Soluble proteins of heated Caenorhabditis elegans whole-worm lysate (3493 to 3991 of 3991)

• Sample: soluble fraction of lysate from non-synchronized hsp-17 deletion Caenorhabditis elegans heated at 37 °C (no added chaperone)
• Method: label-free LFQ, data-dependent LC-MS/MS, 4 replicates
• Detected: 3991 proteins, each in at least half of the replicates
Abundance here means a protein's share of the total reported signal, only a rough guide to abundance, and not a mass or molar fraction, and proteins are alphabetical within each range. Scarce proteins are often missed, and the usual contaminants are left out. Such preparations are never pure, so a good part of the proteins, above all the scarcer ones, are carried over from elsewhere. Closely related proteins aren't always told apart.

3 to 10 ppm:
AMPKBI domain-containing protein (aakb-1); AMP-Activated protein Kinase Gamma subunit (aakg-2); AATF homolog (aatf-1); Neurexin-related protein bam-2 (bam-2); tRNA (guanine(46)-N(7))-methyltransferase (C04F5.8); GtrA-like protein domain-containing protein (C09G9.1); FGFR1 oncogene partner 2 homolog (C14B1.8); Nefa_Nip30_N domain-containing protein (C25A1.1); SNF2_N domain-containing protein (C25F9.4); Inhibitor_I29 domain-containing protein (C33G8.4); Glycoprotein-N-acetylgalactosamine 3-beta-galactosyltransferase 1 (C38H2.2).
Neuropeptide-Like Protein (C45B2.2); Cyclin-dependent-like kinase 5 (cdk-5); Cell death abnormality protein 1 (ced-1); Epoxide hydrolase 1 (ceeh-1); Uncharacterized protein (CELE_F09B9.4); PX domain-containing protein (CELE_F13E9.1); Transmembrane protein (CELE_F13E9.11); Glyco_trans_2-like domain-containing protein (CELE_F13G3.6); WD_REPEATS_REGION domain-containing protein (CELE_F13H8.2); AAA domain-containing protein (CELE_F16B12.6); Oxidored_FMN domain-containing protein (CELE_F17A9.5).
BTB domain-containing protein (CELE_F18A11.5); SRF-dependent transcription regulation-associated protein (CELE_F18C12.3); ELM2 domain-containing protein (CELE_F18E9.1); GLOBIN domain-containing protein (CELE_F23D12.11); Thioredoxin domain-containing protein (CELE_F29B9.5); Transmembrane protein 70 homolog, mitochondrial (CELE_F32D8.5); PAW domain-containing protein (CELE_F35F10.1); GRIP domain-containing protein (CELE_F41H10.4); DEK_C domain-containing protein (CELE_F54D11.4); Late embryogenesis abundant protein D-29-like (CELE_F59A7.2); WW domain-binding protein 11 (CELE_H28G03.2).
Conserved secreted protein (CELE_K02F2.5); PARP-type domain-containing protein (CELE_K07C5.3); Haloacid dehalogenase-like hydrolase domain-containing protein 2 (CELE_K08B12.3); VWFA domain-containing protein (CELE_R07E4.5); FYVE-type domain-containing protein (CELE_R11D1.10); ANK_REP_REGION domain-containing protein (CELE_T07C4.3); Trimethylguanosine synthase (CELE_T08G11.4); Abnormal cell migration protein 18-like fibronectin type I domain-containing protein (CELE_T10G3.3); EGF-like domain-containing protein (CELE_T13C2.6); Major sperm protein (CELE_T22B3.3); Hepatocellular carcinoma-associated antigen 59 (CELE_T23G11.4).
HNH endonuclease (CELE_T26H5.9); Transmembrane protein (CELE_T27C4.1); RNB domain-containing protein (CELE_W06E11.1); Activin_recp domain-containing protein (CELE_Y106G6D.8); PSP domain-containing protein (CELE_Y34D9A.7); 3-dehydrosphinganine reductase (CELE_Y37E11AM.3); WD_REPEATS_REGION domain-containing protein (CELE_Y43F4B.9); WD_REPEATS_REGION domain-containing protein (CELE_Y45F10D.7); SpoU_sub_bind domain-containing protein (CELE_Y45F3A.9); tRNA pseudouridine(55) synthase (CELE_Y48C3A.20); Lipase_3 domain-containing protein (CELE_Y49E10.16).
Histone acetyltransferase (CELE_Y54G2A.26); Armadillo repeat-containing protein 4 (CELE_Y57A10A.27); Tim44-like domain-containing protein (CELE_Y62E10A.20); ANK_REP_REGION domain-containing protein (CELE_Y67A10A.3); Exportin-4 (CELE_Y69A2AR.16); ATP-dependent DNA helicase (CELE_Y69H2.7); TPR_REGION domain-containing protein (CELE_Y76B12C.6); Acyl-coenzyme A thioesterase 8 (CELE_Y87G2A.2); Acetyltransf_18 domain-containing protein (CELE_ZK228.3); phytanoyl-CoA dioxygenase (CELE_ZK550.5); UPAR/Ly6 domain-containing protein (CELE_ZK863.8).
Choline kinase B2 (ckb-2); C-type lectin domain-containing protein 160 (clec-160); C-type LECtin (clec-265); C-type lectin domain-containing protein (clec-76); Conserved oligomeric Golgi complex subunit 1 (cogc-1); Catechol-O-MethylTransferase family (comt-5); Probable cleavage and polyadenylation specificity factor subunit 2 (cpsf-2); Exosome complex component 10 homolog (crn-3); Serine carboxypeptidase ctsa-3.1 (ctsa-3.1); Mitochondrial import inner membrane translocase subunit TIM14 (dnj-21); Decapping nuclease dom-3 (dom-3).
Dicer-related helicase (drh-1); Regulator of G-protein signaling egl-10 (egl-10); Egg-laying defective protein 27 (egl-27); DNA methyltransferase 1-associated protein 1 (ekl-4); Elongator complex protein 3 (elpc-3); Enhancer of rudimentary homolog 2 (erh-2); Calcium load-activated calcium channel homolog (F22B5.10); Uncharacterized protein F54D1.6 (F54D1.6); Fibulin-1 (fbl-1); FIS1-related protein fis-2 (fis-2); Gamma-tubulin interacting protein 2 (gip-2).
Intermediate filament protein ifa-4 (ifa-4); Inositol 1,4,5-trisphosphate receptor itr-1 (itr-1); Dual specificity protein phosphatase lip-1 (lip-1); GDP-D-glucose phosphorylase 1 (mcp-1); Mediator of RNA polymerase II transcription subunit 22 (mdt-22); Mediator of RNA polymerase II transcription subunit 29 (mdt-29); Mec-8 protein (mec-8); Protein memo-1 homolog (memo-1); MFS_1_like domain-containing protein (mfsd-6); MMS19 nucleotide excision repair protein (mms-19); Mps One Binder (Mats/MOB1) homolog (mob-3).
Mitogen-activated protein kinase kinase kinase mom-4 (mom-4); Monensin-resistant homolog 2 (mon-2); Double-strand break repair protein mre-11 (mre-11); Uncharacterized protein (mrp-3); L51_S25_CI-B8 domain-containing protein (mrpl-34); Ribosomal_S10 domain-containing protein (mrpl-48); Large ribosomal subunit protein mL49 (mrpl-49); Mitochondrial Ribosomal Protein, Small (mrps-12); Small ribosomal subunit protein uS3m (mrps-24); Eukaryotic translation initiation factor 4E-binding protein Mextli homolog (mxt-1); N-acetyltransferase domain-containing protein (natb-1).
Nuclear hormone receptor family member nhr-10 (nhr-10); Nuclear pore complex protein Nup85 (npp-2); Oxysterol-binding protein (obr-2); Odorant response abnormal protein 4 (odr-4); Torsin-like protein (ooc-5); p-GlycoProtein related (pgp-4); p-GlycoProtein related (pgp-6); Probable tyrosine-protein phosphatase pir-2 (pir-2); Calcium-transporting ATPase (pmr-1); Ribonucleases P/MRP protein subunit popl-1 (popl-1); Peroxin-14 (prx-14).
Phosphatidylserine decarboxylase proenzyme, mitochondrial (psd-1); Probable glycerol kinase (R11F4.1); Pre-mRNA-splicing factor RBM22 (rbm-22); Mediator of RNA polymerase II transcription subunit 14 (rgr-1); Regulator of G-protein signaling rgs-3 (rgs-3); Sterol regulatory element-binding protein cleavage-activating protein (scp-1); Suppressor/Enhancer of Lin-12 (sel-13); SHC-transforming protein homolog 1 (shc-1); SKI (Yeast SuperKIller) Helicase homolog (skih-2); Inheritance of peroxisomes protein 1 (spg-20); Saposin B-type domain-containing protein (spp-15).
Serine palmitoyltransferase 3 (sptl-3); Signal transducer and activator of transcription b (sta-2); Uncharacterized protein T09B9.4 (T09B9.4); Putative protein tag-250 (tag-250); Major sperm protein (tag-267); Phospholipid-transporting ATPase tat-1 (tat-1); Queuine tRNA-ribosyltransferase catalytic subunit (tgt-1); THO Complex (Transcription factor/nuclear export) subunit (thoc-1); THO complex subunit 2 (thoc-2); Trehalase (tre-1); TRansport Protein Particle (trpp-6).
E3 ubiquitin-protein ligase ubr-1 (ubr-1); UBX domain-containing protein 4 (ubxn-4); UDP-glucuronosyltransferase (ugt-18); Uterine Lumin Expressed/locailized (ule-1); Septin-type G domain-containing protein (unc-59); LIM zinc-binding domain-containing protein (valv-1); Venom-Allergen-like Protein (vap-1); WaRThog (Hedgehog-like family) (wrt-2); WASP (Actin cytoskeleton modulator) homolog (wsp-1); Zinc finger protein-like 1 homolog (Y45G12B.2); Zinc finger protein zfp-1 (zfp-1).

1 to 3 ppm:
Alpha-2-MRAP_C domain-containing protein (5N226); Phosphoinositide 3-kinase adapter subunit (aap-1); Amino Acid Transporter (aat-3); Acyl CoA DeHydrogenase (acdh-8); Acyl-coenzyme A oxidase (acox-1.6); ACid Phosphatase family (acp-5); AMP-binding domain-containing protein (acs-3); AGRin (Synaptic protein) homolog (agr-1).
Non-specific serine/threonine protein kinase (air-1); Alpha-mannosidase (aman-3); Protein archease-like (arch-1); Potential E3 ubiquitin-protein ligase ariadne-2 (ari-2); Peptidase A1 domain-containing protein (asp-12); Peptidase A1 domain-containing protein (asp-14); Plus3 domain-containing protein (B0041.8); Uncharacterized protein B0495.9 (B0495.9).
Glyco_hydro_35 domain-containing protein (bgal-2); BTB domain-containing protein (btbd-10); DUF3598 domain-containing protein (C05D2.8); EGF-like domain-containing protein (C09F9.2); N-acyl-L-amino-acid amidohydrolase (C10C5.5); ShKT domain-containing protein (C14C6.5); Autotransporter domain-containing protein (C15B12.4); Uncharacterized protein (C17G1.2).
ANK_REP_REGION domain-containing protein (C18F10.7); Serine protease K12H4.7 (C26B9.5); Phospholipid scramblase (C27B7.2); JmjC domain-containing protein (C27F2.9); ATPase N2B (C30F12.2); AbLIM_anchor domain-containing protein (C30F12.5); ER membrane protein complex subunit 7 homolog (C35D10.1); Nucleolar complex protein 3 homolog (C37H5.5).
MFS domain-containing protein (C46C2.2); PKS_AT domain-containing protein (C50D2.9); tRNA (guanine(37)-N(1))-methyltransferase (C53A5.17); DUF1794 domain-containing protein (C55A6.12); Putative carbonic anhydrase 5 (cah-5); Probable manganese-transporting ATPase catp-8 (catp-8); HTH OST-type domain-containing protein (CELE_D1081.7); BPH_3 domain-containing protein (CELE_F08B6.1).
BPI2 domain-containing protein (CELE_F10D11.6); PH domain-containing protein (CELE_F11D5.1); Major sperm protein (CELE_F13A7.1); Transmembrane protein (CELE_F17H10.2); Rho-GAP domain-containing protein (CELE_F23H11.4); tRNA methyltransferase 10 homolog A (CELE_F25H8.1); DNA-directed RNA polymerase III subunit RPC4 (CELE_F26E4.4); Chloride channel protein CLC-d (CELE_F28B3.10).
MARVEL domain-containing protein (CELE_F28H1.4); ShKT domain-containing protein (CELE_F41G3.10); OCIA domain-containing protein (CELE_F48C1.6); E2F-associated phosphoprotein (CELE_F48E8.2); BTB_2 domain-containing protein (CELE_F49H12.3); 18S rRNA aminocarboxypropyltransferase (CELE_F52C12.2); UDENN domain-containing protein (CELE_F53H1.3); Protein KRI1 homolog (CELE_F54C9.9).
NUC153 domain-containing protein (CELE_F58B3.4); Gamma-glutamyltranspeptidase 1 (CELE_H14N18.4); Non-structural maintenance of chromosomes element 4 (CELE_H21P03.2); 39S ribosomal protein L59, mitochondrial (CELE_K07A1.10); NUC153 domain-containing protein (CELE_K07F5.14); Lipase_3 domain-containing protein (CELE_K08B12.1); SH2 domain-containing protein (CELE_K11E4.2); DNA polymerase delta subunit 3 (CELE_R04F11.3).
MSP domain-containing protein (CELE_R05F9.9); Lipase_GDSL domain-containing protein (CELE_R07B7.9); Intraflagellar transport protein 46 homolog (CELE_R07E5.11); PID domain-containing protein (CELE_R148.5); Sas10 domain-containing protein (CELE_T01B7.5); Thyroglobulin type-1 domain-containing protein (CELE_T01D3.3); Acetyltransf_18 domain-containing protein (CELE_T03G6.1); Uncharacterized protein (CELE_T05A7.1).
ShKT domain-containing protein (CELE_T05B4.12); BTB domain-containing protein (CELE_T05E12.3); TIL domain-containing protein (CELE_T06E6.10); Syntaxin-binding protein 1 (CELE_T07A9.10); DX domain-containing protein (CELE_T10E9.4); SCP2_2 domain-containing protein (CELE_T19E7.6); Phosphoenolpyruvate synthase (CELE_T21C9.6); HotDog ACOT-type domain-containing protein (CELE_T22B7.7).
DUF19 domain-containing protein (CELE_T22F7.4); Probable RNA polymerase II nuclear localization protein SLC7A6OS (CELE_W01G7.4); Piwi domain-containing protein (CELE_Y104H12D.2); CARD domain-containing protein (CELE_Y116F11A.6); Ras-GEF domain-containing protein (CELE_Y34B4A.4); DUF7087 domain-containing protein (CELE_Y38C1AA.7); Carnosine N-methyltransferase (CELE_Y48E1C.2); protein disulfide-isomerase (CELE_Y49E10.4).
HTH CENPB-type domain-containing protein (CELE_Y53G8AM.8); DUF148 domain-containing protein (CELE_Y54G2A.32); BMERB domain-containing protein (CELE_Y54G2A.41); WH2 domain-containing protein (CELE_Y56A3A.6); MATH domain-containing protein (CELE_Y59A8B.12); FTH domain-containing protein (CELE_Y60A3A.8); Bms1-type G domain-containing protein (CELE_Y61A9LA.10); Ribonuclease P protein subunit p20 (CELE_Y62E10A.24).
Phosphatidylinositol-4,5-bisphosphate 4-phosphatase (CELE_Y71H2AM.2); Aminotran_5 domain-containing protein (CELE_Y71H2B.5); FBD domain-containing protein (CELE_Y72A10A.1); Methylmalonic aciduria and homocystinuria type D homolog, mitochondrial (CELE_Y76A2B.5); MFS domain-containing protein (CELE_Y82E9BR.16); Uncharacterized protein (CELE_Y87G2A.1); WW domain-containing protein (CELE_Y92H12BM.1); ATP-dependent RNA helicase (CELE_Y94H6A.5).
Coiled-coil domain-containing protein 51 (CELE_ZC477.3); Glycine N-acyltransferase-like protein (CELE_ZK185.3); Histone H1 (CELE_ZK484.3); Carboxylic ester hydrolase (cest-34); CHImaeriN (Rac-GTPase-activating protein) homolog (chin-1); C-type lectin domain-containing protein (clec-147); C-type LECtin (clec-15); C-type lectin domain-containing protein (clec-150).
CAP-Gly domain-containing linker protein 1 homolog (clip-1); Protein CLASP-3 (cls-3); Conserved oligomeric Golgi complex subunit 2 (cogc-2); CHCH domain-containing protein (cox-19); Carboxypeptidase D (cpd-2); RNA polymerase-associated protein CTR9 (ctr-9); RUN domain-containing protein (cup-14); Raptor_N domain-containing protein (daf-15).
DDB1- and CUL4-associated factor homolog 1 (dcaf-1); DeHydrogenases, Short chain (dhs-1); DeHydrogenases, Short chain (dhs-20); DNA polymerase alpha subunit B (div-1); Serine/threonine-protein kinase dkf-2 (dkf-2); J domain-containing protein (dnj-14); Condensin complex subunit dpy-26 (dpy-26); Homeobox protein dve-1 (dve-1).
Enoyl-CoA Hydratase (ech-3); Leucine-rich repeat-containing protein egg-6 (egg-6); RTP1_C1 domain-containing protein (ekl-6); Collagen alpha-1(IV) chain (emb-9); Ectopic P granules protein 6 (epg-6); ATG11 domain-containing protein (epg-7); Embryonic mRna (mRNA) Anterior (era-1); Piwi-like protein ergo-1 (ergo-1).
RRM domain-containing protein (exc-7); Exo84_C domain-containing protein (exoc-8); Probable phospholipase D F09G2.8 (F09G2.8); Protein AAR2 homolog (F10B5.2); Uncharacterized protein F10E9.4 (F10E9.4); Uncharacterized protein F13E9.13, mitochondrial (F13E9.13); Mitochondrial import inner membrane translocase subunit tim-16 (F45G2.8); Uncharacterized protein F47D12.3 (F47D12.3).
Amidase domain-containing protein (faah-3); FCH domain Only (FCH stands for Fes/CIP4 homology domain) (fcho-1); Fork-head domain-containing protein (fkh-7); FLi1-Associated Protein homolog (flap-1); Epsilon-trimethyllysine 2-oxoglutarate dioxygenase (gbh-2); Receptor-type guanylate cyclase gcy-28 (gcy-28); E3 SUMO-protein ligase gei-17 (gei-17); Membrane-associated protein gex-3 (gex-3).
SURF6 homolog gldi-11 (gldi-11); Guanine nucleotide-binding protein alpha-16 subunit (gpa-16); Ground-like domain-containing protein (grl-4); Ground-like domain-containing protein (grl-7); Glutathione S-Transferase (gst-11); Glutathione S-Transferase (gst-34); GST N-terminal domain-containing protein (gsto-3); General Transcription Factor homolog (gtf-2h1).
General transcription factor IIH subunit 2 (gtf-2H2C); General Transcription Factor homolog (gtf-2h3); HAlF transporter (PGP related) (haf-2); HAlF transporter (PGP related) (haf-3); Putative histone deacetylase 2 (hda-2); Hydroxymethylglutaryl-CoA synthase (hmgs-1); Very-long-chain (3R)-3-hydroxyacyl-CoA dehydratase hpo-8 (hpo-8); Heterogeneous nuclear RibonucleoProtein (HnRNP) L homolog (hrpl-1).
B30.2/SPRY domain-containing protein (hrpu-1); SHSP domain-containing protein (hsp-17); Isoleucyl-tRNA synthetase (iars-2); Receptor-type tyrosine-protein phosphatase-like ida-1 (ida-1); ImmunoGlobulin-like Cell adhesion Molecule family (igcm-3); Inhibitor of nuclear factor kappa-B kinase epsilon subunit homolog 1 (ikke-1); Inositol polyphosphate 5-phosphatase (inpp-5K); Cell cycle regulator Mat89Bb (ints-13).
SOSS complex subunit A homolog (ints-3); Protein irg-1 (irg-1); Juxtamembrane domain-associated catenin (jac-1); E3 ubiquitin-protein ligase kcmf-1 (kcmf-1); Serine/threonine-protein kinase kin-29 (kin-29); Beta-lactamase domain-containing protein (lact-1); HTH La-type RNA-binding domain-containing protein (larp-5); LGL-1 (lgl-1).
Zinc finger protein lin-13 (lin-13); Protein lin-15B (lin-15B); Transcription factor lin-26 (lin-26); Uncharacterized protein (lin-37); Protein lin-9 (lin-9); LIn-26 Related (lir-1); Protein linkin (lnkn-1); FSA_C domain-containing protein (lpd-3).
LUC7 related splicing factor homolog (luc-7l3); Lysozyme-like protein 1 (lys-1); MADF domain-containing protein (madf-9); Melanoma-Associated-antiGEn homolog (mage-1); MAGI (Membrane Associated Guanylate kinase Inverted) homolog (magi-1); MAP kinase-activated protein kinase mak-1 (mak-1); HORMA domain-containing protein (mdf-2); Uncharacterized protein mdmh-35 (mdmh-35).
Glutamine/asparagine-rich protein mdt-30 (mdt-30); Mediator of RNA polymerase II transcription subunit 4 (mdt-4); Meiotic spindle formation protein mei-1 (mei-1); ANK_REP_REGION domain-containing protein (mel-11); Probable pre-mRNA-splicing factor ATP-dependent RNA helicase mog-5 (mog-5); Large ribosomal subunit protein uL11m (mrpl-11); Mitochondrial Ribosomal Protein, Large (mrpl-38); Protein kinase domain-containing protein (mtk-1).
Phosphatidylinositol-3,5-bisphosphate 3-phosphatase MTMR6 (mtm-6); Transmembrane matrix receptor MUP-4 (mup-4); AA_TRNA_LIGASE_II domain-containing protein (nars-2); Zinc metalloproteinase nas-20 (nas-20); Na/Ca eXchangers (ncx-1); Putative nudix hydrolase 2 (ndx-2); Nuclear transcription factor Y subunit nfyb-1 (nfyb-1); NucleOLar protein (nol-14).
Nucleolar protein 6 (nol-6); Nucleoporin NUP35 (npp-19); Nuclear Pore complex Protein (npp-3); Nicotinic receptor-associated protein 1 (nra-1); Nucleotide Sugar TransPorter family (nstp-5); 26S rRNA (cytosine-C(5))-methyltransferase nsun-5 (nsun-5); Onchocerca Related Antigen family (ora-1); Major sperm protein (osm-10).
Protein containing ALS2cr12 (ALS2CR12) signature (pals-32); Serine/threonine-protein kinase par-4 (par-4); Prolyl-tRNA synthetase (pars-2); Endo/exonuclease/phosphatase domain-containing protein (pde-12); PPM-type phosphatase domain-containing protein (pdp-1); Protein pelota homolog (pelo-1); PHAryngeal gland Toxin-related (phat-4); PHd Finger family (phf-14).
Methyltransf_25 domain-containing protein (prmt-6); Nucleolar complex protein 2 homolog (pro-2); Probable DNA replication complex GINS protein PSF2 (psf-2); RNA Binding Motif protein homolog (rbm-17); REST corepressor rcor-1 (rcor-1); Replication factor C subunit 4 (rfc-4); FIP-RBD domain-containing protein (rfip-2); Rho-GAP domain-containing protein (rga-1).
GTP-binding protein Rheb homolog 1 (rheb-1); RICTOR_V domain-containing protein (rict-1); Serine/threonine-protein kinase RIO2 (riok-2); Relative of Woc homolog (row-1); RSD-2 domain-containing protein (rsd-2); Probable splicing factor, arginine/serine-rich 7 (rsp-7); Deoxynucleoside triphosphate triphosphohydrolase sahd-1 (sahd-1); Vacuolar fusion protein MON1 homolog (sand-1).
Signal peptidase complex catalytic subunit SEC11 (sec-11); Protein transport protein sec-16A.1 (sec-16A.1); Protein transport protein sec16 (sec-16a.2); Sideroflexin-5 (sfxn-5); Systemic RNA interference defective protein 5 (sid-5); Skp1-related protein (skr-7); MIF4G domain-containing protein (smg-3); Nonsense-mediated mRNA decay factor SMG8 (smg-8).
Nonsense-mediated mRNA decay factor SMG9 (smg-9); Sperm Meiosis PDZ domain containing proteins (smz-1); Small Nuclear RNA (snRNA) Associated protein (sna-1); SyNapTotagmin (snt-4); Septin and tuftelin-interacting protein 1 homolog (stip-1); STE20-related kinase adapter protein strd-1 (strd-1); Protein sumv-2 (sumv-2); Putative syntaxin-3 (syx-3).
Suppressor of zyg-1 protein 20 (szy-20); Uncharacterized protein T05G5.5 (T05G5.5); Putative aminopeptidase-2 (T16G12.1); Transcription initiation factor TFIID subunit 4 (taf-4); Uncharacterized protein (tag-322); WW domain-containing protein tag-325 (tag-325); Rab-GAP TBC domain-containing protein (tbc-7); Protein tost-1 (tost-1).
Trehalase (tre-2); Probable glutathione reductase 2 (trxr-2); Tetraspanin (tsp-8); TYRosinase (tyr-2); WH1 domain-containing protein (unc-34); tRNA endonuclease vms-1 (vms-1); Vacuolar protein sorting-associated protein 16 homolog (vps-16); Probable DNA-directed RNA polymerase III subunit RPC6 (W09C3.4).
Exportin-T (xpo-3); ATP-dependent zinc metalloprotease YME1 homolog (ymel-1); Zinc Finger and Homeobox (zfh-2); Uncharacterized RING finger protein ZK637.14 (ZK637.14); Uncharacterized protein ZK643.5 (ZK643.5); GILT-like protein ZK669.3 (ZK669.3); Brix domain-containing protein ZK795.3 (ZK795.3); Matrix metalloproteinase-C (zmp-3).
RING-type E3 ubiquitin transferase (znf-598); C2H2-type domain-containing protein (ztf-18).

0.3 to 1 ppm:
Putative acid phosphatase 1 (acp-1); Lysine-specific histone demethylase 1B homolog (amx-1); AP-3 complex subunit delta (apd-3); Apoptotic enhancer 1 protein (ape-1); AT hook-containing protein attf-4 (attf-4); BPTI/Kunitz inhibitor domain-containing protein (B0222.5); PH domain-containing protein (C25F9.11); Dymeclin (C47D12.2); Fanconi anemia group I protein (CELE_D2030.3); Apolipoprotein L3-like (CELE_F07F6.8); FTH domain-containing protein (CELE_F16H6.10); Tenascin (CELE_F46F11.7); Small, acid-soluble spore protein gamma-type (CELE_F54B8.4); DUF19 domain-containing protein (CELE_F59E11.7); REPA_OB_2 domain-containing protein (CELE_R03H10.7); aralkylamine N-acetyltransferase (CELE_W02D7.4); RNA helicase (CELE_Y23H5B.6); Phosphorylase kinase (CELE_Y50D7A.3); Ras-GAP domain-containing protein (CELE_Y54G2A.48); C2H2-type domain-containing protein (CELE_Y6B3B.9); Protein F37C4.5 (CELE_ZK1055.6); Carboxylic ester hydrolase (cest-1.2); CXXC-type zinc finger protein 1 (cfp-1); CID domain-containing protein (cids-2); Copine domain-containing protein (cpna-4); CYtochrome P450 family (cyp-25a3); Zinc metalloproteinase dpy-31 (dpy-31); Probable 3-hydroxyacyl-CoA dehydrogenase F54C8.1 (F54C8.1); Protein kinase domain-containing protein (gck-4); GLOBIN domain-containing protein (glb-19).
Glutathione S-transferase kappa 1 (gstk-1); Kinetochore protein Nuf2 homolog (him-10); High Incidence of Males (Increased X chromosome loss) (him-17); Chromobox protein homolog hpl-1 (hpl-1); Integrator complex subunit 11 (ints-11); Innexin (inx-13); Innexin (inx-15); Protein let-653 (let-653); Protein lin-54 (lin-54); Protein mel-28 (mel-28); Large ribosomal subunit protein uL23m (mrpl-23); ANK repeat-containing protein nipk-1 (nfki-1); Probable 3',5'-cyclic phosphodiesterase pde-3 (pde-3); Polyglutamine tract-binding protein 1 (pqbp-1.1); Pre-mRNA-splicing factor 38 (prp-38); Microtubule-associated protein (ptl-1); Guanine nucleotide exchange factor (rhgf-1); WD_REPEATS_REGION domain-containing protein (sec-12); Systemic RNA interference defective protein 2 (sid-2); Transcription Factor ThreeC subunit (GTF3C homolog) (tftc-3); TransThyretin-Related family domain (ttr-49); Tropomodulin (unc-94); WD repeat-containing protein 46 (wdr-46); WH2 domain-containing protein (wip-1); Probable galactose-1-phosphate uridylyltransferase (ZK1058.3).